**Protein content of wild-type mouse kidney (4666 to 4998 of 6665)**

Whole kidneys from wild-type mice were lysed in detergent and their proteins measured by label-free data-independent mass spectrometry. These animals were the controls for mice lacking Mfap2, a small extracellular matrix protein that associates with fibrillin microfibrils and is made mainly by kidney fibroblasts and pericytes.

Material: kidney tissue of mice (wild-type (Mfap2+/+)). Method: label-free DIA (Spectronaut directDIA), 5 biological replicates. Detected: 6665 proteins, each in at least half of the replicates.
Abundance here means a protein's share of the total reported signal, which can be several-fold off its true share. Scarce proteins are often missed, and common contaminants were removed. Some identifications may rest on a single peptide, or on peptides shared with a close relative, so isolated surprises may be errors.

| gene | accession | amount (ppm) | seen in |
| --- | --- | --- | --- |
| Las1l | A2BE28 | 15 | 5/5 |
| Q0VG49 | Q0VG49 | 15 | 5/5 |
| Cog5 | Q8C0L8 | 15 | 5/5 |
| Bcas3 | Q8CCN5 | 15 | 5/5 |
| Stim2 | P83093 | 15 | 5/5 |
| Mrps12 | O35680 | 15 | 5/5 |
| Tfb1m | Q8JZM0 | 15 | 5/5 |
| Rhbg | Q8BUX5 | 15 | 4/5 |
| Mapre2 | Q8R001 | 15 | 5/5 |
| Cndp1 | Q8BUG2 | 15 | 5/5 |
| Lyrm7 | Q9DA03 | 15 | 5/5 |
| Ccl9 | P51670 | 15 | 5/5 |
| Ubac1 | Q8VDI7 | 15 | 5/5 |
| Dmap1 | Q9JI44 | 15 | 5/5 |
| Slc7a5 | Q9Z127 | 15 | 5/5 |
| Pank1 | Q8K4K6 | 15 | 5/5 |
| Tfcp2 | Q9ERA0 | 15 | 5/5 |
| Ei24 | Q61070 | 15 | 5/5 |
| Edc4 | Q3UJB9 | 15 | 5/5 |
| Akt2 | Q60823 | 15 | 5/5 |
| Dohh | Q99LN9 | 15 | 5/5 |
| Atp6v0d2 | Q80SY3 | 15 | 5/5 |
| Glb1l2 | Q3UPY5 | 15 | 5/5 |
| Fhip1a | Q505K2 | 15 | 4/5 |
| Prkd3 | Q8K1Y2 | 15 | 5/5 |
| Fam177a1 | Q8BR63 | 15 | 5/5 |
| Pcp4l1 | Q6W8Q3 | 15 | 5/5 |
| Adamts1 | P97857 | 15 | 5/5 |
| Cyth3 | O08967 | 15 | 5/5 |
| Gla | P51569 | 15 | 5/5 |
| Nxn | P97346 | 15 | 5/5 |
| Lcat | P16301 | 15 | 5/5 |
| Nle1 | Q8VEJ4 | 15 | 5/5 |
| Nkiras2 | Q9CR56 | 15 | 5/5 |
| Sqle | P52019 | 15 | 5/5 |
| Acot6 | Q32Q92 | 15 | 5/5 |
| Pdrg1 | P59048 | 15 | 5/5 |
| Rbm14 | Q8C2Q3 | 15 | 5/5 |
| Tbc1d23 | Q8K0F1 | 15 | 5/5 |
| Rex1bd | Q9CYZ6 | 15 | 5/5 |
| Cnnm3 | Q32NY4 | 15 | 5/5 |
| Nmral1 | Q8K2T1 | 15 | 5/5 |
| Limd1 | Q9QXD8 | 15 | 5/5 |
| Tmem35a | Q9D328 | 15 | 5/5 |
| Itpk1 | Q8BYN3 | 15 | 5/5 |
| Tdrd3 | Q91W18 | 15 | 5/5 |
| Stx18 | Q8VDS8 | 15 | 5/5 |
| Ppp2cb | P62715 | 15 | 5/5 |
| Slc22a27 | Q76M72 | 15 | 5/5 |
| Reg3g | O09049 | 15 | 5/5 |
| Rft1 | Q8C3B8 | 15 | 5/5 |
| Vps8 | Q0P5W1 | 15 | 5/5 |
| Cox6a1 | P43024 | 15 | 5/5 |
| Dnase1 | P49183 | 15 | 5/5 |
| Dhrs13 | Q5SS80 | 15 | 5/5 |
| Pdpk1 | Q9Z2A0 | 15 | 5/5 |
| Tmem259 | Q8CIV2 | 15 | 5/5 |
| Gnao1 | P18872 | 15 | 5/5 |
| Vta1 | Q9CR26 | 15 | 5/5 |
| Arhgap24 | Q8C4V1 | 15 | 5/5 |
| Eno3 | P21550 | 15 | 5/5 |
| Mtmr6 | Q8VE11 | 15 | 5/5 |
| Ftcd | Q91XD4 | 15 | 5/5 |
| Clptm1l | Q8BXA5 | 15 | 5/5 |
| Tesc | Q9JKL5 | 15 | 5/5 |
| Mpdz | Q8VBX6 | 15 | 5/5 |
| Ncam1 | P13595 | 15 | 5/5 |
| Serpinb8 | O08800 | 15 | 5/5 |
| Irgq | Q8VIM9 | 15 | 5/5 |
| Lsm1 | Q8VC85 | 15 | 5/5 |
| Crls1 | Q80ZM8 | 15 | 5/5 |
| Ndc1 | Q8VCB1 | 15 | 5/5 |
| Wfdc2 | Q9DAU7 | 15 | 5/5 |
| Ap3s1 | Q9DCR2 | 15 | 5/5 |
| Selenow | P63300 | 15 | 5/5 |
| Slc39a1 | Q9QZ03 | 15 | 5/5 |
| Nob1 | Q8BW10 | 15 | 5/5 |
| Npy | P57774 | 15 | 5/5 |
| Pum3 | Q8BKS9 | 15 | 5/5 |
| Cdk9 | Q99J95 | 15 | 5/5 |
| Ankrd13a | Q80UP5 | 15 | 5/5 |
| Golm2 | Q6P2L7 | 15 | 5/5 |
| Pptc7 | Q6NVE9 | 15 | 5/5 |
| Epm2aip1 | Q8VEH5 | 15 | 5/5 |
| Ctdp1 | Q7TSG2 | 14 | 5/5 |
| Tubg1 | P83887 | 14 | 5/5 |
| Yipf6 | Q8BR70 | 14 | 5/5 |
| Stx16 | Q8BVI5 | 14 | 5/5 |
| Slc17a1 | Q61983 | 14 | 5/5 |
| Map4k5 | Q8BPM2 | 14 | 5/5 |
| Phax | Q9JJT9 | 14 | 5/5 |
| Septin10 | Q8C650 | 14 | 5/5 |
| Lyar | Q08288 | 14 | 5/5 |
| Smap1 | Q91VZ6 | 14 | 5/5 |
| Rcsd1 | Q3UZA1 | 14 | 5/5 |
| Tmem168 | Q91VX9 | 14 | 5/5 |
| Rgl3 | Q3UYI5 | 14 | 5/5 |
| Vps39 | Q8R5L3 | 14 | 5/5 |
| Cnot11 | Q9CWN7 | 14 | 5/5 |
| Ifi35 | Q9D8C4 | 14 | 5/5 |
| Nup88 | Q8CEC0 | 14 | 5/5 |
| Lhpp | Q9D7I5 | 14 | 5/5 |
| Mvb12a | Q78HU3 | 14 | 5/5 |
| Scamp3 | O35609 | 14 | 5/5 |
| Dnajb7 | Q9QYI8 | 14 | 4/5 |
| Tmem70 | Q921N7 | 14 | 5/5 |
| Vps33b | P59016 | 14 | 5/5 |
| Slc12a4 | Q9JIS8 | 14 | 5/5 |
| Lrp6 | O88572 | 14 | 5/5 |
| Csnk2a2 | O54833 | 14 | 5/5 |
| Etnk1 | Q9D4V0 | 14 | 5/5 |
| Magi1 | Q6RHR9 | 14 | 5/5 |
| Sestd1 | Q80UK0 | 14 | 5/5 |
| D2hgdh | Q8CIM3 | 14 | 5/5 |
| Sbno2 | Q7TNB8 | 14 | 5/5 |
| Atl1 | Q8BH66 | 14 | 5/5 |
| Gtf3c2 | Q8BL74 | 14 | 5/5 |
| Ibtk | Q6ZPR6 | 14 | 5/5 |
| Dicer1 | Q8R418 | 14 | 5/5 |
| Gramd2b | Q6PEM6 | 14 | 5/5 |
| Afap1 | Q80YS6 | 14 | 5/5 |
| Igf2bp2 | Q5SF07 | 14 | 5/5 |
| Zcchc8 | Q9CYA6 | 14 | 5/5 |
| Aftph | Q80WT5 | 14 | 5/5 |
| Slc25a29 | Q8BL03 | 14 | 5/5 |
| Grk2 | Q99MK8 | 14 | 5/5 |
| Myo9b | Q9QY06 | 14 | 5/5 |
| Cdk13 | Q69ZA1 | 14 | 5/5 |
| Smarcal1 | Q8BJL0 | 14 | 5/5 |
| Anapc5 | Q8BTZ4 | 14 | 5/5 |
| Fam50a | Q9WV03 | 14 | 5/5 |
| Q3TQI7 | Q3TQI7 | 14 | 5/5 |
| Rit1 | P70426 | 14 | 5/5 |
| Suco | Q8C341 | 14 | 5/5 |
| Acbd6 | Q9D061 | 14 | 5/5 |
| Prorp | Q8JZY4 | 14 | 5/5 |
| Tbl1x | Q9QXE7 | 14 | 5/5 |
| Cideb | O70303 | 14 | 5/5 |
| Atxn3 | Q9CVD2 | 14 | 5/5 |
| Nphs2 | Q91X05 | 14 | 5/5 |
| Ccl6 | P27784 | 14 | 5/5 |
| Slc10a2 | P70172 | 14 | 5/5 |
| Kdm6a | O70546 | 14 | 5/5 |
| Taok1 | Q5F2E8 | 14 | 5/5 |
| Mtmr12 | Q80TA6 | 14 | 5/5 |
| Wdr12 | Q9JJA4 | 14 | 5/5 |
| Dnajb2 | Q9QYI5 | 14 | 5/5 |
| Zw10 | O54692 | 14 | 5/5 |
| Card19 | Q9D1I2 | 14 | 5/5 |
| Ltv1 | Q6NSQ7 | 14 | 5/5 |
| Tcf25 | Q8R3L2 | 14 | 5/5 |
| Lamtor2 | Q9JHS3 | 14 | 5/5 |
| Rrp12 | Q6P5B0 | 14 | 5/5 |
| Arl2 | Q9D0J4 | 14 | 5/5 |
| Lifr | P42703 | 14 | 5/5 |
| Rab11fip1 | Q9D620 | 14 | 5/5 |
| Eif2ak2 | Q03963 | 14 | 5/5 |
| Ubl7 | Q91W67 | 14 | 5/5 |
| Pten | O08586 | 14 | 5/5 |
| Tanc1 | Q0VGY8 | 14 | 5/5 |
| Nebl | Q9DC07 | 14 | 5/5 |
| Rabif | Q91X96 | 14 | 5/5 |
| Atp6ap1 | Q9R1Q9 | 14 | 5/5 |
| Fig4 | Q91WF7 | 14 | 5/5 |
| Degs1 | O09005 | 14 | 5/5 |
| Gulp1 | Q8K2A1 | 14 | 5/5 |
| Mmgt1 | Q8K273 | 14 | 5/5 |
| Fdps | Q920E5 | 14 | 5/5 |
| Ttc33 | Q9D6K7 | 14 | 5/5 |
| Dido1 | Q8C9B9 | 14 | 5/5 |
| Mpo | P11247 | 14 | 5/5 |
| Cyth2 | P63034 | 14 | 5/5 |
| Pdlim3 | O70209 | 14 | 5/5 |
| Nrp1 | P97333 | 14 | 5/5 |
| Sh3glb1 | Q9JK48 | 14 | 5/5 |
| Kif16b | B1AVY7 | 14 | 5/5 |
| Ag2 | Q3UPL5 | 14 | 5/5 |
| Prmt7 | Q922X9 | 14 | 5/5 |
| Msmo1 | Q9CRA4 | 14 | 5/5 |
| Aagab | Q8R2R3 | 14 | 5/5 |
| Brap | Q99MP8 | 14 | 5/5 |
| Cttnbp2nl | Q99LJ0 | 14 | 5/5 |
| Smpd4 | Q6ZPR5 | 14 | 5/5 |
| Bcl7c | O08664 | 14 | 5/5 |
| Dnajc7 | Q9QYI3 | 14 | 5/5 |
| Leo1 | Q5XJE5 | 14 | 5/5 |
| Snx30 | Q8CE50 | 14 | 5/5 |
| Prkg1 | P0C605 | 14 | 5/5 |
| Mfge8 | P21956 | 14 | 5/5 |
| Rmnd5a | Q80YQ8 | 14 | 5/5 |
| Mycbp2 | Q7TPH6 | 14 | 5/5 |
| Arhgap21 | Q6DFV3 | 14 | 5/5 |
| Map3k5 | O35099 | 14 | 5/5 |
| Carnmt1 | Q80UY1 | 14 | 5/5 |
| Ddx18 | Q8K363 | 14 | 5/5 |
| Fmc1 | Q9CR13 | 14 | 5/5 |
| Slc25a23 | Q6GQS1 | 14 | 5/5 |
| Ints4 | Q8CIM8 | 14 | 5/5 |
| Tmem45b | Q8VCZ2 | 14 | 5/5 |
| Tmem229a | B9EJI9 | 14 | 5/5 |
| Psmb10 | O35955 | 14 | 5/5 |
| Ampd2 | Q9DBT5 | 14 | 5/5 |
| Nfib | P97863 | 14 | 5/5 |
| Dpm3 | Q9D1Q4 | 14 | 5/5 |
| Cd74 | P04441 | 14 | 5/5 |
| Rbks | Q8R1Q9 | 14 | 5/5 |
| Cmtm6 | Q9CZ69 | 14 | 5/5 |
| Plod2 | Q9R0B9 | 14 | 5/5 |
| Pdgfrb | P05622 | 14 | 5/5 |
| Arl5a | Q80ZU0 | 14 | 5/5 |
| Pla1a | Q8VI78 | 14 | 5/5 |
| Xrcc6 | P23475 | 14 | 5/5 |
| Dsg2 | O55111 | 14 | 5/5 |
| Pml | Q60953 | 14 | 5/5 |
| Inpp5k | Q8C5L6 | 13 | 5/5 |
| Atp9b | P98195 | 13 | 5/5 |
| Bop1 | P97452 | 13 | 5/5 |
| Shroom3 | Q9QXN0 | 13 | 5/5 |
| Wiz | O88286 | 13 | 5/5 |
| Lancl1 | O89112 | 13 | 5/5 |
| Nelfa | Q8BG30 | 13 | 5/5 |
| Defa20 | Q45VN2 | 13 | 5/5 |
| Rbm10 | Q99KG3 | 13 | 5/5 |
| Kif1b | Q60575 | 13 | 5/5 |
| Ccdc12 | Q8R344 | 13 | 5/5 |
| Pde8a | O88502 | 13 | 5/5 |
| Glmn | Q8BZM1 | 13 | 5/5 |
| Rasa2 | P58069 | 13 | 5/5 |
| Stx6 | Q9JKK1 | 13 | 5/5 |
| Arsa | P50428 | 13 | 5/5 |
| Casr | Q9QY96 | 13 | 5/5 |
| Usp30 | Q3UN04 | 13 | 5/5 |
| Diaph2 | O70566 | 13 | 5/5 |
| Fyttd1 | Q91Z49 | 13 | 5/5 |
| Slc35b2 | Q91ZN5 | 13 | 5/5 |
| C2 | P21180 | 13 | 5/5 |
| Efnb1 | P52795 | 13 | 5/5 |
| Art3 | Q8R2G4 | 13 | 5/5 |
| Habp4 | Q9JKS5 | 13 | 5/5 |
| Tprn | A2AI08 | 13 | 5/5 |
| Mcm3 | P25206 | 13 | 5/5 |
| Pfkfb4 | Q6DTY7 | 13 | 5/5 |
| Fbxo3 | Q9DC63 | 13 | 5/5 |
| Slc25a34 | A2ADF7 | 13 | 5/5 |
| Camsap2 | Q8C1B1 | 13 | 5/5 |
| Cox16 | Q9CR63 | 13 | 5/5 |
| Zer1 | Q80ZJ6 | 13 | 5/5 |
| Shoc2 | O88520 | 13 | 5/5 |
| Rce1 | P57791 | 13 | 5/5 |
| Mfsd9 | Q8C0T7 | 13 | 5/5 |
| Parp9 | Q8CAS9 | 13 | 5/5 |
| Stat6 | P52633 | 13 | 5/5 |
| Cetn2 | Q9R1K9 | 13 | 5/5 |
| Zfyve1 | Q810J8 | 13 | 5/5 |
| Tbp | P29037 | 13 | 5/5 |
| Ttc32 | Q9DAC7 | 13 | 5/5 |
| Commd1 | Q8K4M5 | 13 | 5/5 |
| Ppp2r5c | Q60996 | 13 | 5/5 |
| Golm1 | Q91XA2 | 13 | 5/5 |
| Ftsj3 | Q9DBE9 | 13 | 5/5 |
| Ttc1 | Q91Z38 | 13 | 5/5 |
| Tmem87a | Q8BXN9 | 13 | 5/5 |
| Aste1 | Q8BIR2 | 13 | 5/5 |
| Cdk4 | P30285 | 13 | 5/5 |
| Xpo4 | Q9ESJ0 | 13 | 5/5 |
| Ago1 | Q8CJG1 | 13 | 5/5 |
| Ociad2 | Q9D8W7 | 13 | 5/5 |
| Frg1 | P97376 | 13 | 4/5 |
| Kif3b | Q61771 | 13 | 5/5 |
| Wipi1 | Q8R3E3 | 13 | 5/5 |
| Tsc1 | Q9EP53 | 13 | 5/5 |
| Man1a2 | P39098 | 13 | 5/5 |
| Ssrp1 | Q08943 | 13 | 5/5 |
| E2f4 | Q8R0K9 | 13 | 5/5 |
| Dennd6a | Q8BH65 | 13 | 4/5 |
| Kif13a | Q9EQW7 | 13 | 5/5 |
| Cbx5 | Q61686 | 13 | 5/5 |
| Crp | P14847 | 13 | 5/5 |
| Wwc1 | Q5SXA9 | 13 | 5/5 |
| Ifit3 | Q64345 | 13 | 5/5 |
| Gpaa1 | Q9WTK3 | 13 | 5/5 |
| Ppp2r2c | Q8BG02 | 13 | 5/5 |
| Syf2 | Q9D198 | 13 | 5/5 |
| Ylpm1 | Q9R0I7 | 13 | 5/5 |
| Slc4a7 | Q8BTY2 | 13 | 5/5 |
| Trim12a | Q99PQ1 | 13 | 5/5 |
| Tubgcp2 | Q921G8 | 13 | 5/5 |
| Nup58 | Q8R332 | 13 | 5/5 |
| Bri3bp | Q8BXV2 | 13 | 5/5 |
| Avl9 | Q80U56 | 13 | 5/5 |
| Elane | Q3UP87 | 13 | 5/5 |
| Lyz1 | P17897 | 13 | 5/5 |
| Asf1a | Q9CQE6 | 13 | 5/5 |
| Atp9a | O70228 | 13 | 5/5 |
| Pcif1 | P59114 | 13 | 5/5 |
| Gabpb2 | P81069 | 13 | 5/5 |
| Mndal | D0QMC3 | 13 | 5/5 |
| Armt1 | A6H630 | 13 | 5/5 |
| Arid1a | A2BH40 | 13 | 5/5 |
| Ankrd44 | B2RXR6 | 13 | 5/5 |
| Alkbh7 | Q9D6Z0 | 13 | 5/5 |
| Ppp4r1 | Q8K2V1 | 13 | 5/5 |
| Dhx32 | Q8BZS9 | 13 | 5/5 |
| Mrs2 | Q5NCE8 | 13 | 5/5 |
| Uevld | Q3U1V6 | 13 | 5/5 |
| Slc26a4 | Q9R155 | 13 | 5/5 |
| Dcaf11 | Q91VU6 | 13 | 5/5 |
| Ssu72 | Q9CY97 | 13 | 5/5 |
| Cdkn2c | Q60772 | 13 | 5/5 |
| Dennd3 | A2RT67 | 13 | 5/5 |
| Nhej1 | Q3KNJ2 | 13 | 5/5 |
| Cwh43 | Q91YL7 | 13 | 5/5 |
| Pou3f3 | P31361 | 13 | 5/5 |
| Rabl3 | Q9D4V7 | 13 | 5/5 |
| Gk5 | Q8BX05 | 13 | 5/5 |
| Hkdc1 | Q91W97 | 13 | 5/5 |
| Atg4a | Q8C9S8 | 13 | 5/5 |
| Akap8l | Q9R0L7 | 13 | 5/5 |
| Osbpl5 | Q9ER64 | 13 | 5/5 |
| Abcd4 | O89016 | 13 | 5/5 |
| Ndfip1 | Q8R0W6 | 13 | 5/5 |
| Mitf/Tfe3/Tfeb/… | Q08874 | 13 | 5/5 |
| Fmnl3 | Q6ZPF4 | 13 | 5/5 |
| Tmem150a | Q91WN2 | 13 | 5/5 |
| Klhdc10 | Q6PAR0 | 13 | 5/5 |
| Npr3 | P70180 | 13 | 5/5 |
| P3h2 | Q8CG71 | 13 | 5/5 |
| Grm5 | Q3UVX5 | 13 | 5/5 |
| Nherf4 | Q99MJ6 | 13 | 5/5 |
| P03987 | P03987 | 12 | 5/5 |
| Fgfr1op2 | Q9CRA9 | 12 | 5/5 |
| Pip4k2a | O70172 | 12 | 5/5 |
| Rpusd3 | Q14AI6 | 12 | 5/5 |